TGGT1_263070 CMGC kinase, CK2 family, Toxoplasma gondii

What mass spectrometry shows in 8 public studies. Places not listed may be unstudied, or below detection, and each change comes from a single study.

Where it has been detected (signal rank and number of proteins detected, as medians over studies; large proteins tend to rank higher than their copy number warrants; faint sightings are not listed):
  cultured cells: no. 320 of 2600 (1 study)
  tachyzoites: no. 520 of 4400 (3 studies, 270 to 570)

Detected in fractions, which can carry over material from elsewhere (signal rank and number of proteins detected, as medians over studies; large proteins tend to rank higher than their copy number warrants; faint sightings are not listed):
  tachyzoites, cytoskeleton: no. 230 of 980 (1 study)

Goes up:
  cultured human cells | Toxoplasma gondii infection vs uninfected | quantified only in infected (n=6)

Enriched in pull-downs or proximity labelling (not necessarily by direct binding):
  anti-HA immunoprecipitations from Toxoplasma gondii tachyzoites | SDHB-HA pull-down vs QCR2-HA pull-down | 2.1× (n=4)
  streptavidin pull-downs from Toxoplasma gondii RH tachyzoites grown in human fibroblasts | CGP-TurboID biotinylation vs parental strain without TurboID | 11× (n=3)